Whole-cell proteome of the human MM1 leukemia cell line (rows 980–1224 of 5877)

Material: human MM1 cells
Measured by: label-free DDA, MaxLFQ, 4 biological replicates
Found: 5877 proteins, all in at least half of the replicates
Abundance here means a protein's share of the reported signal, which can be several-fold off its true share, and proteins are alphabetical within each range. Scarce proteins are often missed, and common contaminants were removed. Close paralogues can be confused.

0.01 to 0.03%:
gene,protein
ABCB10,"ATP-binding cassette sub-family B member 10, mitochondrial"
ABCF2,ATP-binding cassette sub-family F member 2
ACAD9,"Complex I assembly factor ACAD9, mitochondrial"
ACSL1,Long-chain-fatty-acid--CoA ligase 1
AGPS,"Alkyldihydroxyacetonephosphate synthase, peroxisomal"
ALDH16A1,Aldehyde dehydrogenase family 16 member A1
ALDH4A1,"Delta-1-pyrroline-5-carboxylate dehydrogenase, mitochondrial"
ALOX5AP,Arachidonate 5-lipoxygenase-activating protein
ANP32E,Acidic leucine-rich nuclear phosphoprotein 32 family member E
ANXA4,Annexin A4
AP2B1,AP-2 complex subunit beta
AP3D1,AP-3 complex subunit delta-1
ARGLU1,Arginine and glutamate-rich protein 1
ARHGAP4,Rho GTPase-activating protein 4
ARHGEF1,Rho guanine nucleotide exchange factor 1
ASPH,Aspartyl/asparaginyl beta-hydroxylase
ATG3,Ubiquitin-like-conjugating enzyme ATG3
ATG7,Ubiquitin-like modifier-activating enzyme ATG7
ATP5F1D,"ATP synthase F(1) complex subunit delta, mitochondrial"
ATP5MG,"ATP synthase F(0) complex subunit g, mitochondrial"
ATP6V1E1,V-type proton ATPase subunit E 1
AZU1,Azurocidin
BAZ1B,Tyrosine-protein kinase BAZ1B
BLMH,Bleomycin hydrolase
BOLA2,BolA-like protein 2
BRIX1,Ribosome biogenesis protein BRX1 homolog
CALU,Calumenin
CAPNS1,Calpain small subunit 1
CARS1,"Cysteine--tRNA ligase, cytoplasmic"
CDK4,Cyclin-dependent kinase 4
CDK6,Cyclin-dependent kinase 6
CDKN2A/CDKN2B,Cyclin-dependent kinase inhibitor 2A
CELF2,CUGBP Elav-like family member 2
CHAMP1,Chromosome alignment-maintaining phosphoprotein 1
CHERP,Calcium homeostasis endoplasmic reticulum protein
CHMP4B,Charged multivesicular body protein 4b
CHORDC1,Cysteine and histidine-rich domain-containing protein 1
CIAPIN1,Anamorsin
CKAP5,Cytoskeleton-associated protein 5
CMPK1,UMP-CMP kinase
CNN2,Calponin-2
CNOT1,CCR4-NOT transcription complex subunit 1
CNP,"2',3'-cyclic-nucleotide 3'-phosphodiesterase"
COPE,Coatomer subunit epsilon
COPS2,COP9 signalosome complex subunit 2
CORO1B,Coronin-1B
CORO1C,Coronin-1C
COX6B1,Cytochrome c oxidase subunit 6B1
CPT2,"Carnitine O-palmitoyltransferase 2, mitochondrial"
CSNK2A1/CSNK2A3,Casein kinase II subunit alpha
CTSB,Cathepsin B
CTSZ,Cathepsin Z
CYB5A,Cytochrome b5
CYB5B,Cytochrome b5 type B
CYFIP1,Cytoplasmic FMR1-interacting protein 1
DCPS,m7GpppX diphosphatase
DCTN1,Dynactin subunit 1
DCTN2,Dynactin subunit 2
DDX19A,ATP-dependent RNA helicase DDX19A
DDX24,ATP-dependent RNA helicase DDX24
DDX42,ATP-dependent RNA helicase DDX42
DDX6,Probable ATP-dependent RNA helicase DDX6
DHX30,ATP-dependent RNA helicase DHX30
DIS3,Exosome complex exonuclease RRP44
DKC1,H/ACA ribonucleoprotein complex subunit DKC1
DNAJA2,DnaJ homolog subfamily A member 2
DNAJC7,DnaJ homolog subfamily C member 7
DNAJC9,DnaJ homolog subfamily C member 9
DOCK10,Dedicator of cytokinesis protein 10
EDC4,Enhancer of mRNA-decapping protein 4
EHD1,EH domain-containing protein 1
EIF1,Eukaryotic translation initiation factor 1
EIF3H,Eukaryotic translation initiation factor 3 subunit H
EIF3M,Eukaryotic translation initiation factor 3 subunit M
EIF4G2,Eukaryotic translation initiation factor 4 gamma 2
EIF6,Eukaryotic translation initiation factor 6
EMD,Emerin
EPB41L2,Band 4.1-like protein 2
ERMP1,Endoplasmic reticulum metallopeptidase 1
ERO1A,ERO1-like protein alpha
ETF1,Eukaryotic peptide chain release factor subunit 1
EXOSC10,Exosome complex component 10
FAM107B,Protein FAM107B
FAM120A,Constitutive coactivator of PPAR-gamma-like protein 1
FLII,Protein flightless-1 homolog
FSCN1,Fascin
FUBP3,Far upstream element-binding protein 3
FXR1,RNA-binding protein FXR1
GAA,Lysosomal alpha-glucosidase
GALK1,Galactokinase
GLG1,Golgi apparatus protein 1
GM2A,Ganglioside GM2 activator
GPD2,"Glycerol-3-phosphate dehydrogenase, mitochondrial"
GSN,Gelsolin
HARS1,"Histidine--tRNA ligase, cytoplasmic"
HDHD2,Haloacid dehalogenase-like hydrolase domain-containing protein 2
HDHD5,Haloacid dehalogenase-like hydrolase domain-containing 5
HLA-B,"HLA class I histocompatibility antigen, B alpha chain"
HLA-DPA1,"HLA class II histocompatibility antigen, DP alpha 1 chain"
HLA-DPB1,"HLA class II histocompatibility antigen, DP beta 1 chain"
HPCAL1,Hippocalcin-like protein 1
IFI30,Gamma-interferon-inducible lysosomal thiol reductase
IMPA1,Inositol monophosphatase 1
IPO9,Importin-9
ISYNA1,Inositol-3-phosphate synthase 1
ITGA4,Integrin alpha-4
ITPA,Inosine triphosphate pyrophosphatase
IVD,"Isovaleryl-CoA dehydrogenase, mitochondrial"
JMJD1C,Probable JmjC domain-containing histone demethylation protein 2C
KLC1,Kinesin light chain 1
KPNA2,Importin subunit alpha-1
KPNA3,Importin subunit alpha-4
KPNA4,Importin subunit alpha-3
LAIR1,Leukocyte-associated immunoglobulin-like receptor 1
LETM1,Mitochondrial proton/calcium exchanger protein
LPXN,Leupaxin
LRRC47,Leucine-rich repeat-containing protein 47
LYN,Tyrosine-protein kinase Lyn
LYPLA2,Acyl-protein thioesterase 2
MAN2C1,Alpha-mannosidase 2C1
MAT2B,Methionine adenosyltransferase 2 subunit beta
MDN1,Midasin
METAP1,Methionine aminopeptidase 1
MLEC,Malectin
MRC2,C-type mannose receptor 2
MSH2,DNA mismatch repair protein Msh2
MT-CO2,Cytochrome c oxidase subunit 2
MYCBP2,E3 ubiquitin-protein ligase MYCBP2
MYDGF,Myeloid-derived growth factor
NAMPT,Nicotinamide phosphoribosyltransferase
NAP1L4,Nucleosome assembly protein 1-like 4
NAPRT,Nicotinate phosphoribosyltransferase
NCAM2,Neural cell adhesion molecule 2
NCBP1,Nuclear cap-binding protein subunit 1
NDRG1,Protein NDRG1
NDUFB10,NADH dehydrogenase [ubiquinone] 1 beta subcomplex subunit 10
NDUFS1,"NADH-ubiquinone oxidoreductase 75 kDa subunit, mitochondrial"
NIT2,Omega-amidase NIT2
NME1,Nucleoside diphosphate kinase A
NMT1,Glycylpeptide N-tetradecanoyltransferase 1
NUDT5,ADP-sugar pyrophosphatase
NUP155,Nuclear pore complex protein Nup155
NUP50,Nuclear pore complex protein Nup50
OCIAD1,OCIA domain-containing protein 1
PABPC4,Polyadenylate-binding protein 4
PAFAH1B2,Platelet-activating factor acetylhydrolase IB subunit alpha2
PAPSS1,Bifunctional 3'-phosphoadenosine 5'-phosphosulfate synthase 1
PARVG,Gamma-parvin
PCM1,Pericentriolar material 1 protein
PCMT1,Protein-L-isoaspartate(D-aspartate) O-methyltransferase
PDCD11,Protein RRP5 homolog
PDCD5,Programmed cell death protein 5
PFDN2,Prefoldin subunit 2
PFDN6,Prefoldin subunit 6
PFKM,"ATP-dependent 6-phosphofructokinase, muscle type"
PLAA,Phospholipase A-2-activating protein
PMPCA,Mitochondrial-processing peptidase subunit alpha
POLD1,DNA polymerase delta catalytic subunit
POLR2A,DNA-directed RNA polymerase II subunit RPB1
POLR2B,DNA-directed RNA polymerase II subunit RPB2
PPP2R2A,Serine/threonine-protein phosphatase 2A 55 kDa regulatory subunit B alpha isoform
PRKCD,Protein kinase C delta type
PRPF40A,Pre-mRNA-processing factor 40 homolog A
PRPS1,Ribose-phosphate pyrophosphokinase 1
PSAT1,Phosphoserine aminotransferase
PSMB10,Proteasome subunit beta type-10
PSMB3,Proteasome subunit beta type-3
PSMD12,26S proteasome non-ATPase regulatory subunit 12
PUF60,Poly(U)-binding-splicing factor PUF60
QPRT,Nicotinate-nucleotide pyrophosphorylase [carboxylating]
RAB8A,Ras-related protein Rab-8A
RAC1,Ras-related C3 botulinum toxin substrate 1
RAVER1,Ribonucleoprotein PTB-binding 1
RBM3,RNA-binding protein 3
RCC1,Regulator of chromosome condensation
RCN1,Reticulocalbin-1
RNASEH2B,Ribonuclease H2 subunit B
ROCK1,Rho-associated protein kinase 1
RPL35,Large ribosomal subunit protein uL29
RPL36,Large ribosomal subunit protein eL36
RPL36AL,Ribosomal protein eL42-like
RPLP1,Large ribosomal subunit protein P1
RPS27L,Ribosomal protein eS27-like
SAFB,Scaffold attachment factor B1
SARS1,"Serine--tRNA ligase, cytoplasmic"
SCAMP3,Secretory carrier-associated membrane protein 3
SCPEP1,Retinoid-inducible serine carboxypeptidase
SEC24C,Protein transport protein Sec24C
SEC63,Translocation protein SEC63 homolog
SF1,Splicing factor 1
SF3A2,Splicing factor 3A subunit 2
SFXN1,Sideroflexin-1
SLC25A3,Solute carrier family 25 member 3
SLTM,SAFB-like transcription modulator
SMARCA4,SWI/SNF-related matrix-associated actin-dependent regulator of chromatin subfamily A member 4
SNRNP40,U5 small nuclear ribonucleoprotein 40 kDa protein
SNRPA1,U2 small nuclear ribonucleoprotein A'
SNRPB2,U2 small nuclear ribonucleoprotein B''
SNRPD1,Small nuclear ribonucleoprotein Sm D1
SNX1,Sorting nexin-1
SNX2,Sorting nexin-2
SNX3,Sorting nexin-3
SOD2,"Superoxide dismutase [Mn], mitochondrial"
SORD,Sorbitol dehydrogenase
SPART,Spartin
SRCAP,Helicase SRCAP
SRI,Sorcin
SRP54,Signal recognition particle subunit SRP54
SRSF9,Serine/arginine-rich splicing factor 9
SSBP1,"Single-stranded DNA-binding protein, mitochondrial"
SSR1,Translocon-associated protein subunit alpha
STING1,Stimulator of interferon genes protein
STT3B,Dolichyl-diphosphooligosaccharide--protein glycosyltransferase subunit STT3B
SUGT1,Protein SGT1 homolog
SUMO1,Small ubiquitin-related modifier 1
TAF15,TATA-binding protein-associated factor 2N
TAPBP,Tapasin
TBCB,Tubulin-folding cofactor B
TDRD7,Tudor domain-containing protein 7
THOP1,Thimet oligopeptidase
TIMM44,Mitochondrial import inner membrane translocase subunit TIM44
TKFC,Triokinase/FMN cyclase
TMEM205,Transmembrane protein 205
TNPO3,Transportin-3
TSNAX,Translin-associated protein X
TUBA1A,Tubulin alpha-1A chain
TUBB4A,Tubulin beta-4A chain
UBA6,Ubiquitin-like modifier-activating enzyme 6
UBAP2L,Ubiquitin-associated protein 2-like
UBE2K,Ubiquitin-conjugating enzyme E2 K
UBE2M,NEDD8-conjugating enzyme Ubc12
UBXN1,UBX domain-containing protein 1
UCHL5,Ubiquitin carboxyl-terminal hydrolase
UFL1,E3 UFM1-protein ligase 1
UGP2,UTP--glucose-1-phosphate uridylyltransferase
UMPS,Uridine 5'-monophosphate synthase
UNC45A,Protein unc-45 homolog A
UQCRFS1/UQCRFS1P1,"Cytochrome b-c1 complex subunit Rieske, mitochondrial"
UQCRQ,Cytochrome b-c1 complex subunit 8
USP39,Ubiquitin carboxyl-terminal hydrolase 39
WDFY1,WD repeat and FYVE domain-containing protein 1
XPNPEP1,Xaa-Pro aminopeptidase 1
XPO7,Exportin-7
XPOT,Exportin-T
XRN2,5'-3' exoribonuclease 2